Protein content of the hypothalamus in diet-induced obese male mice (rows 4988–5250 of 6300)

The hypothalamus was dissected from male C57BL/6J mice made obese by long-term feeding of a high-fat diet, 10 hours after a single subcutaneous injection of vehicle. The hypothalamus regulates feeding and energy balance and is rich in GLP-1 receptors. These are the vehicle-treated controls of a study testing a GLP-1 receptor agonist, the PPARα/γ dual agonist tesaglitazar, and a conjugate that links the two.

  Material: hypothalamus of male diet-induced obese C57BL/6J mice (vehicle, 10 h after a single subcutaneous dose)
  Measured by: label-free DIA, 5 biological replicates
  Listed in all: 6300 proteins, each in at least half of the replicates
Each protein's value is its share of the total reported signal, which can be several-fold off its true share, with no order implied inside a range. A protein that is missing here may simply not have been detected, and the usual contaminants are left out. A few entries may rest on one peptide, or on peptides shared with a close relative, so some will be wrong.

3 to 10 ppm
  Aatk
  Abcc4
  Abcd1
  Acox3
  Ada
  Adcy1
  Adhfe1
  Agtpbp1
  Aifm2
  Ankib1
  Anxa1
  Aqp1
  Aqr
  Arhgap39
  Arl2bp
  Armcx2
  Bltp1
  Brd3
  Brinp3
  Cast
  Cavin2
  Cdh10
  Cep41
  Cfap20
  Chd2
  Chmp1a
  Chmp2b
  Cibar1
  Clstn3
  Cnnm3
  Cnot7
  Cnot9
  Cog4
  Coprs
  Coq8b
  Cpne9
  Cps1
  Crip1
  Crlf3
  Crot
  Ctcf
  Ctdp1
  Cth
  Ctnna3
  Cuedc2
  Cyb561
  Cybrd1
  Cyp20a1
  Dennd1a
  Dgkz
  Dipk1b
  Dipk2a
  Dlk1
  Dmac2
  Dnajc16
  Dner
  Dtd2
  Dusp14
  Dusp15
  Dync2i2
  Eif2b1
  Elac1
  Elp6
  Enpep
  Epg5
  Ercc4
  Evi5
  Exosc9
  Fads1
  Fam107a
  Fam184a
  Fam217b
  Fam81a
  Fbxo41
  Fbxw5
  Fchsd2
  Fdft1
  Gabpa
  Gadd45gip1
  Galnt17
  Gatb
  Gbf1
  Gbp3/Gbp7
  Gcc2
  Gemin5
  Git2
  Gm561
  Gpc5
  Gramd1b
  Gria3
  Grik3
  Grm8
  Hacd2
  Hspa14
  Ids
  Ift56
  Igsf11
  Ilkap
  Inpp5e
  Irf2bp1
  Irs4
  Jak3
  Jmjd6
  Kcmf1
  Kcnj3
  Kcnj6
  Kiaa1671
  Klc4
  Klk1b22
  Ksr2
  Larp7
  Ldlr
  Letmd1
  Limd2
  Lipe
  Lmf1
  Lrig1
  Maged2
  Magt1
  Man1b1
  Map3k7
  Map9
  Mapk11
  Marveld2
  Med30
  Med8
  Mettl13
  Mettl16
  Mfsd6
  Minpp1
  Morf4l1
  Mrpl23
  Mrpl42
  Mrps15
  Mrps27
  Mrps35
  Mrps36
  Nacc1
  Nat10
  Nat9
  Ncbp2
  Ncoa7
  Ndc1
  Nelfb
  Nemf
  Nfix
  Nop2
  Ntng2
  Ntpcr
  Nudt17
  Nxn
  Oprd1/Oprk1/Oprm1
  Osbpl7
  Ig kappa chain V-III region PC 2880/PC 1229 (P01654)
  P4htm
  Parp1
  Parva
  Paxbp1
  Pcdhga8
  Pcid2
  Pcif1
  Pde4a
  Pde4d
  Pgap4
  Pik3cb
  Pja1
  Pld1
  Plekha1
  Plekho2
  Pmm2
  Pofut2
  Polg2
  Porcn
  Ppat
  Ppp1r11
  Ppp1r3f
  Prkag1
  Prmt3
  Prmt7
  Ptprk
  Ptprt
  Purg
  Uncharacterized protein FLJ45252 homolog (Q6PIU9)
  Qpct
  R3hdm2
  Ralgps1
  Ranbp10
  Rasa2
  Rasgef1a
  Rassf2
  Rbm6
  Rela
  Resp18
  Ric8a
  Rimbp2
  Rmdn1
  Rnf157
  Rrad
  Saa4
  Scn1a
  Sergef
  Serhl
  Serpina3n
  Sfr1
  Sfxn4
  Sh2b1
  Shc2
  Sipa1l2
  Slain1
  Slc25a21
  Slc35f6
  Slc9a5
  Slit1
  Smarcd3
  Smim12
  Sord
  Sorl1
  Spag1
  Spata6
  Sst
  Stk3
  Stk4
  Stmn3
  Synm
  Synpo
  Syt10
  Taok2
  Tbc1d1
  Tbl2
  Tfb1m
  Tfe3
  Thoc5
  Timm21
  Tm9sf1
  Tmem120a
  Tmem132b
  Tmem245
  Tmem47
  Tmem50b
  Tmem59l
  Tnk2
  Tom1l1
  Tor1aip2
  Trhr
  Trmu
  Ttbk2
  Ube2j1
  Uhrf1bp1
  Unc5d
  Urgcp
  Use1
  Usp31
  Uxs1
  Vhl
  Vps26c
  Vstm2a
  Vwf
  Wdr19
  Xrn1
  Xxylt1
  Zdhhc17
  Znf622
  Zrsr2-ps1